# 5alpha-Androstane-3alpha,17alpha-diol disulfate

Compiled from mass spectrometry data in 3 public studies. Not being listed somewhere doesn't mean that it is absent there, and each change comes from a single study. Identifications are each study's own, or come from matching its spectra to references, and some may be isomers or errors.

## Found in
feces (Homo sapiens) [1 study]
blood plasma (Homo sapiens) [1 study]
feces (microbial community with Homo sapiens) [1 study]